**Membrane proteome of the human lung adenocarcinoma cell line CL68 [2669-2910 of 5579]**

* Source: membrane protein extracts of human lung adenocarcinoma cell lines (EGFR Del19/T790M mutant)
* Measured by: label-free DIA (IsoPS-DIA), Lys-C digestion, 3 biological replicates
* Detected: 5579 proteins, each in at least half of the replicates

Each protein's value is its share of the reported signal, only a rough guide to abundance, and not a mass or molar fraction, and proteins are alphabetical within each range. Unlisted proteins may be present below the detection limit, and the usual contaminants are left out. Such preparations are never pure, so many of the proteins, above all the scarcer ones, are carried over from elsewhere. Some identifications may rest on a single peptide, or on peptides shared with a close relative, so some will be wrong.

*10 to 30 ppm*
ABCB8 (Mitochondrial potassium channel ATP-binding subunit): known location: mitochondrion; ABCC3 (ATP-binding cassette sub-family C member 3): known location: basolateral cell membrane and basal cell membrane; ABCG1 (ATP-binding cassette sub-family G member 1): known location: endoplasmic reticulum and Golgi; ACTR3 (Actin-related protein 3): known location: cytoplasm and cytoskeleton; ACVR1 (Activin receptor type-1): known location: membrane; ADAM19 (Disintegrin and metalloproteinase domain-containing protein 19): known location: membrane; ADH5 (Alcohol dehydrogenase class-3): known location: cytoplasm; AGPAT2 (1-acyl-sn-glycerol-3-phosphate acyltransferase beta): known location: endoplasmic reticulum; AGPAT4 (1-acyl-sn-glycerol-3-phosphate acyltransferase delta): known location: endoplasmic reticulum; AKAP13 (A-kinase anchor protein 13): known location: cytoplasm and cytosol; ANLN (Anillin): known location: nucleus and cytoplasm; ANP32E (Acidic leucine-rich nuclear phosphoprotein 32 family member E): known location: cytoplasm and nucleus; ARAP1 (Arf-GAP with Rho-GAP domain, ANK repeat and PH domain-containing protein 1): known location: cytoplasm and Golgi; ARCN1 (Coatomer subunit delta): known location: cytoplasm and Golgi; ARF5 (ADP-ribosylation factor 5): known location: Golgi and cytoplasm; ARFIP1 (Arfaptin-1): known location: Golgi; ARGLU1 (Arginine and glutamate-rich protein 1): known location: nucleus and chromosome; ARHGEF2 (Rho guanine nucleotide exchange factor 2): known location: cytoplasm and cytoskeleton; ARL6IP1 (ADP-ribosylation factor-like protein 6-interacting protein 1): known location: endomembrane system and endoplasmic reticulum; ARMC9 (LisH domain-containing protein ARMC9): known location: cytoplasm and cytoskeleton; ASNS (Asparagine synthetase [glutamine-hydrolyzing]); ATPAF1 (ATP synthase mitochondrial F1 complex assembly factor 1): known location: mitochondrion; B3GALNT1 (UDP-GalNAc:beta-1,3-N-acetylgalactosaminyltransferase 1): known location: Golgi; B3GNT2 (N-acetyllactosaminide beta-1,3-N-acetylglucosaminyltransferase 2): known location: Golgi; BCKDK (Branched-chain alpha-ketoacid dehydrogenase kinase): known location: mitochondrion; BCL2L12 (Bcl-2-like protein 12).
BET1L (BET1-like protein): known location: Golgi; BPNT1 (3'(2'),5'-bisphosphate nucleotidase 1); C18orf32 (UPF0729 protein C18orf32): known location: endoplasmic reticulum and lipid droplet; C6orf47 (Uncharacterized protein C6orf47); CADM1 (Cell adhesion molecule 1): known location: cell membrane and synapse; CAMLG (Guided entry of tail-anchored proteins factor CAMLG): known location: endoplasmic reticulum; CAPZA1 (F-actin-capping protein subunit alpha-1): known location: cytoplasm and cytoskeleton; CCDC126 (Coiled-coil domain-containing protein 126): known location: secreted; CCDC86 (Coiled-coil domain-containing protein 86): known location: nucleus and chromosome; CD99 (CD99 antigen): known location: membrane; CDC42EP1 (Cdc42 effector protein 1): known location: endomembrane system and cytoplasm; CDC73 (Parafibromin): known location: nucleus; CHDH (Choline dehydrogenase, mitochondrial): known location: mitochondrion; CHMP3 (Charged multivesicular body protein 3): known location: cytoplasm and cytosol; CHMP4C/CHMP4B (Charged multivesicular body protein 4c): known location: cytoplasm and cytosol; CHORDC1 (Cysteine and histidine-rich domain-containing protein 1); CLCN4 (H(+)/Cl(-) exchange transporter 4): known location: early endosome membrane and late endosome membrane; CLDN3 (Claudin-3): known location: cell junction and tight junction; CLDND1 (Claudin domain-containing protein 1): known location: cell junction and tight junction; CLEC7A (C-type lectin domain family 7 member A): known location: cell membrane and cytoplasm; CLMN (Calmin): known location: membrane; CNN2 (Calponin-2); CORO2A (Coronin-2A); CP (Ceruloplasmin): known location: secreted; CPOX (Oxygen-dependent coproporphyrinogen-III oxidase, mitochondrial): known location: mitochondrion; CPSF6 (Cleavage and polyadenylation specificity factor subunit 6): known location: nucleus and nucleoplasm.
CRACR2A (EF-hand calcium-binding domain-containing protein 4B): known location: cytoplasm and cytoskeleton; CYBA (Cytochrome b-245 light chain): known location: cell membrane; DAGLA (Diacylglycerol lipase-alpha): known location: cell membrane and postsynaptic density membrane; DCBLD2 (Discoidin, CUB and LCCL domain-containing protein 2): known location: membrane; DDX19A (ATP-dependent RNA helicase DDX19A): known location: cytoplasm and nucleus; DDX50 (ATP-dependent RNA helicase DDX50): known location: nucleus and nucleolus; DDX54 (ATP-dependent RNA helicase DDX54): known location: nucleus and nucleolus; DGCR2 (Integral membrane protein DGCR2/IDD): known location: membrane; DLGAP4 (Disks large-associated protein 4): known location: membrane; DNAJC14 (DnaJ homolog subfamily C member 14): known location: endoplasmic reticulum; DNM2 (Dynamin-2): known location: cytoplasm and cytoskeleton; DNMT1 (DNA (cytosine-5)-methyltransferase 1): known location: nucleus; DOCK10 (Dedicator of cytokinesis protein 10): known location: nucleus and cytoplasm; DOCK7 (Dedicator of cytokinesis protein 7): known location: cell projection and axon; ECHDC1 (Ethylmalonyl-CoA decarboxylase): known location: cytoplasm and cytosol; ECPAS (Proteasome adapter and scaffold protein ECM29): known location: endoplasmic reticulum and endosome; EDIL3 (EGF-like repeat and discoidin I-like domain-containing protein 3): known location: secreted; EEF1E1 (Eukaryotic translation elongation factor 1 epsilon-1): known location: cytoplasm and cytosol; EFCAB14 (EF-hand calcium-binding domain-containing protein 14); EFHD2 (EF-hand domain-containing protein D2): known location: membrane raft; EI24 (Etoposide-induced protein 2.4 homolog): known location: nucleus and cytoplasm; EIF2A (Eukaryotic translation initiation factor 2A); EIF3D (Eukaryotic translation initiation factor 3 subunit D): known location: cytoplasm; EIF4A3 (Eukaryotic initiation factor 4A-III): known location: nucleus and cytoplasm; ERCC2 (General transcription and DNA repair factor IIH helicase subunit XPD): known location: nucleus and cytoplasm; FGFR2 (Fibroblast growth factor receptor 2): known location: cell membrane and Golgi.
FMNL3 (Formin-like protein 3): known location: cytoplasm and cell membrane; FOXRED1 (FAD-dependent oxidoreductase domain-containing protein 1): known location: mitochondrion; FRMD5 (FERM domain-containing protein 5): known location: membrane and cell junction; FTSJ3 (pre-rRNA 2'-O-ribose RNA methyltransferase FTSJ3): known location: nucleus and nucleolus; FUCA2 (Plasma alpha-L-fucosidase): known location: secreted; FYCO1 (FYVE and coiled-coil domain-containing protein 1): known location: cytoplasmic vesicle and autophagosome; GAR1 (H/ACA ribonucleoprotein complex subunit 1): known location: nucleus and nucleolus; GDPD1 (Lysophospholipase D GDPD1): known location: cytoplasm and membrane; GLA (Alpha-galactosidase A): known location: lysosome; GLT8D1 (Glycosyltransferase 8 domain-containing protein 1): known location: membrane; GOLGA1 (Golgin subfamily A member 1): known location: Golgi and cytoplasmic vesicle; GOLGA7 (Golgin subfamily A member 7): known location: Golgi; GRK6 (G protein-coupled receptor kinase 6): known location: membrane; GRPEL1 (GrpE protein homolog 1, mitochondrial): known location: mitochondrion; GTPBP4 (GTP-binding protein 4): known location: nucleus and nucleolus; HMGCR (3-hydroxy-3-methylglutaryl-coenzyme A reductase): known location: endoplasmic reticulum and peroxisome; HNRNPAB (Heterogeneous nuclear ribonucleoprotein A/B): known location: nucleus and cytoplasm; HNRNPF (Heterogeneous nuclear ribonucleoprotein F): known location: nucleus and nucleoplasm; HSD17B2 (17-beta-hydroxysteroid dehydrogenase type 2): known location: endoplasmic reticulum; HUWE1 (E3 ubiquitin-protein ligase HUWE1): known location: cytoplasm and nucleus; IFITM1/IFITM3/IFITM2 (Interferon-induced transmembrane protein 1): known location: cell membrane and lysosome; IL10RB (Interleukin-10 receptor subunit beta): known location: membrane; ITGA5 (Integrin alpha-5): known location: cell membrane and cell junction; IVD (Isovaleryl-CoA dehydrogenase, mitochondrial): known location: mitochondrion; KAT7 (Histone acetyltransferase KAT7): known location: nucleus and chromosome; KATNAL2 (Katanin p60 ATPase-containing subunit A-like 2): known location: cytoplasm and cytoskeleton.
KHSRP (Far upstream element-binding protein 2): known location: nucleus and cytoplasm; KIF1A (Kinesin-like protein KIF1A): known location: cytoplasm and cytoskeleton; KIF4A (Chromosome-associated kinesin KIF4A): known location: nucleus and cytoplasm; LAMB3 (Laminin subunit beta-3): known location: secreted and extracellular space; LANCL1 (Glutathione S-transferase LANCL1): known location: cytoplasm and cell membrane; LMNB2 (Lamin-B2): known location: nucleus; LYST (Lysosomal-trafficking regulator): known location: cytoplasm; MAP4 (Microtubule-associated protein 4): known location: cytoplasm and cytoskeleton; MAPK1 (Mitogen-activated protein kinase 1): known location: cytoplasm and cytoskeleton; MILR1 (Allergin-1): known location: cell membrane; MIPEP (Mitochondrial intermediate peptidase): known location: mitochondrion; MPV17 (Mitochondrial inner membrane protein Mpv17): known location: mitochondrion; MRPL1 (Large ribosomal subunit protein uL1m): known location: mitochondrion; MRPS14 (Small ribosomal subunit protein uS14m): known location: mitochondrion; MRPS16 (Small ribosomal subunit protein bS16m): known location: mitochondrion; MRPS27 (Small ribosomal subunit protein mS27): known location: cytoplasm and mitochondrion; MRPS31 (Small ribosomal subunit protein mS31): known location: mitochondrion; MST1R (Macrophage-stimulating protein receptor): known location: membrane; MTA2 (Metastasis-associated protein MTA2): known location: nucleus; MTFP1 (Mitochondrial fission process protein 1): known location: mitochondrion; NAALADL2 (Inactive N-acetylated-alpha-linked acidic dipeptidase-like protein 2): known location: membrane; NACA (Nascent polypeptide-associated complex subunit alpha, muscle-specific form): known location: cytoplasm and nucleus; NADK2 (NAD kinase 2, mitochondrial): known location: mitochondrion; NASP (Nuclear autoantigenic sperm protein): known location: cytoplasm and nucleus; NDUFB11 (NADH dehydrogenase [ubiquinone] 1 beta subcomplex subunit 11, mitochondrial): known location: mitochondrion; NENF (Neudesin): known location: secreted and extracellular space.
NIF3L1 (NIF3-like protein 1): known location: cytoplasm and nucleus; NINJ1 (Ninjurin-1): known location: cell membrane and synaptic cell membrane; NPLOC4 (Nuclear protein localization protein 4 homolog): known location: cytoplasm and cytosol; NUP205 (Nuclear pore complex protein Nup205): known location: nucleus and nuclear pore complex; OGFR (Opioid growth factor receptor): known location: cytoplasm and nucleus; OGFRL1 (Opioid growth factor receptor-like protein 1); OLA1 (Obg-like ATPase 1): known location: cytoplasm and nucleus; OMA1 (Metalloendopeptidase OMA1, mitochondrial): known location: mitochondrion; OSBP (Oxysterol-binding protein 1): known location: cytoplasm and cytosol; P4HA1 (Prolyl 4-hydroxylase subunit alpha-1): known location: endoplasmic reticulum; PALM3 (Paralemmin-3): known location: cytoplasm and cell membrane; PCNA (Proliferating cell nuclear antigen): known location: nucleus; PDP1 ([Pyruvate dehydrogenase [acetyl-transferring]]-phosphatase 1, mitochondrial): known location: mitochondrion; PEDS1 (Plasmanylethanolamine desaturase 1): known location: endoplasmic reticulum; PGAP1 (GPI inositol-deacylase): known location: endoplasmic reticulum; PHLDA2 (Pleckstrin homology-like domain family A member 2): known location: cytoplasm and membrane; PHLDA3 (Pleckstrin homology-like domain family A member 3): known location: cytoplasm and membrane; PIEZO1 (Piezo-type mechanosensitive ion channel component 1): known location: endoplasmic reticulum and cell membrane; PKP4 (Plakophilin-4): known location: cell junction and desmosome; PLXNB1 (Plexin-B1): known location: cell membrane and secreted; PMPCA (Mitochondrial-processing peptidase subunit alpha): known location: mitochondrion; PNKP (Bifunctional polynucleotide phosphatase/kinase): known location: nucleus and chromosome; POLR1A (DNA-directed RNA polymerase I subunit RPA1): known location: nucleus and nucleolus; PPCS (Phosphopantothenate--cysteine ligase); PPP1R12A (Protein phosphatase 1 regulatory subunit 12A): known location: cytoplasm and cytoskeleton; PRAF2 (PRA1 family protein 2): known location: endosome membrane.
PRKCD (Protein kinase C delta type): known location: cytoplasm and perinuclear region; PRSS23 (Serine protease 23): known location: secreted; PSMB2 (Proteasome subunit beta type-2): known location: cytoplasm and nucleus; PSMD1 (26S proteasome non-ATPase regulatory subunit 1); PSMD6 (26S proteasome non-ATPase regulatory subunit 6); PSMD7 (26S proteasome non-ATPase regulatory subunit 7); PSME2 (Proteasome activator complex subunit 2); PTPN2 (Tyrosine-protein phosphatase non-receptor type 2): known location: endoplasmic reticulum and nucleus; QRSL1 (Glutamyl-tRNA(Gln) amidotransferase subunit A, mitochondrial): known location: mitochondrion; RACGAP1 (Rac GTPase-activating protein 1): known location: nucleus and cytoplasm; RBBP4 (Histone-binding protein RBBP4): known location: nucleus and chromosome; RBM28 (RNA-binding protein 28): known location: nucleus and nucleolus; RDH14 (Retinol dehydrogenase 14); RFC1 (Replication factor C subunit 1): known location: nucleus; RFC2 (Replication factor C subunit 2): known location: nucleus; RHEB (GTP-binding protein Rheb): known location: endomembrane system and lysosome; RHOU (Rho-related GTP-binding protein RhoU): known location: cell membrane and Golgi; RMDN1 (Regulator of microtubule dynamics protein 1): known location: cytoplasm and cytoskeleton; RNF185 (E3 ubiquitin-protein ligase RNF185): known location: mitochondrion and endoplasmic reticulum; RNF5 (E3 ubiquitin-protein ligase RNF5): known location: cell membrane and mitochondrion; RPA1 (Replication protein A 70 kDa DNA-binding subunit): known location: nucleus and pml body; RPL37A (Large ribosomal subunit protein eL43): known location: cytoplasm; RRAGA (Ras-related GTP-binding protein A): known location: cytoplasm and nucleus; RRP1 (Ribosomal RNA processing protein 1 homolog A): known location: nucleus and nucleolus; S100A9 (Protein S100-A9): known location: secreted and cytoplasm; SCD5 (Stearoyl-CoA desaturase 5): known location: endoplasmic reticulum.
SEC24A (Protein transport protein Sec24A): known location: cytoplasmic vesicle and copii-coated vesicle membrane; SEC24C (Protein transport protein Sec24C): known location: cytoplasmic vesicle and copii-coated vesicle membrane; SEC61B (Protein transport protein Sec61 subunit beta): known location: endoplasmic reticulum; SEPTIN5 (Septin-5): known location: cytoplasm and cytoskeleton; SETSIP/SET (Protein SETSIP): known location: cytoplasm and nucleus; SF3A2 (Splicing factor 3A subunit 2): known location: nucleus; SGSH (N-sulphoglucosamine sulphohydrolase): known location: lysosome; SIDT2 (SID1 transmembrane family member 2): known location: lysosome and cell membrane; SKIC8 (Superkiller complex protein 8): known location: nucleus and cytoplasm; SLC10A7 (Sodium/bile acid cotransporter 7): known location: cell membrane and endoplasmic reticulum; SLC12A8 (Solute carrier family 12 member 8): known location: membrane; SLC25A15 (Mitochondrial ornithine transporter 1): known location: mitochondrion; SLC25A18 (Mitochondrial glutamate carrier 2): known location: mitochondrion; SLC27A1 (Long-chain fatty acid transport protein 1): known location: cell membrane and endomembrane system; SLC2A9 (Solute carrier family 2, facilitated glucose transporter member 9): known location: cell membrane and basolateral cell membrane; SLC31A1 (High affinity copper uptake protein 1): known location: cell membrane and early endosome membrane; SLC35D2 (Nucleotide sugar transporter SLC35D2): known location: Golgi; SLC46A1 (Proton-coupled folate transporter): known location: cell membrane and apical cell membrane; SLCO2A1 (Solute carrier organic anion transporter family member 2A1): known location: cell membrane and basal cell membrane; SLK (STE20-like serine/threonine-protein kinase): known location: cytoplasm; SNX18 (Sorting nexin-18): known location: endomembrane system and endosome membrane; SNX9 (Sorting nexin-9): known location: cytoplasmic vesicle membrane and cell membrane; SOD1 (Superoxide dismutase [Cu-Zn]): known location: cytoplasm and nucleus; SREBF1 (Sterol regulatory element-binding protein 1): known location: endoplasmic reticulum and Golgi; SREBF2 (Sterol regulatory element-binding protein 2): known location: endoplasmic reticulum and Golgi; SRP68 (Signal recognition particle subunit SRP68): known location: cytoplasm and nucleus.
SRSF11 (Serine/arginine-rich splicing factor 11): known location: nucleus; SRSF6 (Serine/arginine-rich splicing factor 6): known location: nucleus; SRSF7 (Serine/arginine-rich splicing factor 7): known location: nucleus and cytoplasm; STRAP (Serine-threonine kinase receptor-associated protein): known location: cytoplasm and nucleus; SUGP2 (SURP and G-patch domain-containing protein 2): known location: nucleus; SURF1 (Surfeit locus protein 1): known location: mitochondrion; TBC1D12 (TBC1 domain family member 12): known location: endosome; TBC1D15 (TBC1 domain family member 15): known location: cytoplasm; TBL3 (Transducin beta-like protein 3): known location: nucleus and nucleolus; TMEM150C (Transmembrane protein 150C): known location: cell membrane and lysosome; TMEM161B (Transmembrane protein 161B): known location: cell membrane; TMOD3 (Tropomodulin-3): known location: cytoplasm and cytoskeleton; TMPRSS2 (Transmembrane protease serine 2): known location: cell membrane and secreted; TNPO2 (Transportin-2): known location: cytoplasm and nucleus; TOP2A (DNA topoisomerase 2-alpha): known location: cytoplasm and nucleus; TOR4A (Torsin-4A): known location: membrane; TRAM1L1 (Translocating chain-associated membrane protein 1-like 1): known location: endoplasmic reticulum; TRIM13 (E3 ubiquitin-protein ligase TRIM13): known location: endoplasmic reticulum; TRRAP (Transformation/transcription domain-associated protein): known location: nucleus; TUBB6 (Tubulin beta-6 chain): known location: cytoplasm and cytoskeleton; TXN (Thioredoxin): known location: nucleus and cytoplasm; TXNDC12 (Thioredoxin domain-containing protein 12): known location: endoplasmic reticulum; UBAP2L (Ubiquitin-associated protein 2-like): known location: nucleus and chromosome; UBASH3B (Ubiquitin-associated and SH3 domain-containing protein B): known location: cytoplasm and nucleus; UBE2L3 (Ubiquitin-conjugating enzyme E2 L3): known location: nucleus and cytoplasm; UBTD2 (Ubiquitin domain-containing protein 2): known location: cytoplasm.
UGT1A6 (UDP-glucuronosyltransferase 1A6): known location: microsome and endoplasmic reticulum; UQCC5 (Ubiquinol-cytochrome c reductase complex assembly factor 5): known location: mitochondrion; USP43 (Ubiquitin carboxyl-terminal hydrolase 43); VPS41 (Vacuolar protein sorting-associated protein 41 homolog): known location: endosome membrane and late endosome membrane; ZC3HAV1 (Zinc finger CCCH-type antiviral protein 1): known location: cytoplasm and nucleus; ZDHHC17 (Palmitoyltransferase ZDHHC17): known location: Golgi and cytoplasmic vesicle membrane; ZDHHC9 (Palmitoyltransferase ZDHHC9): known location: endoplasmic reticulum and Golgi; ZSWIM2 (E3 ubiquitin-protein ligase ZSWIM2).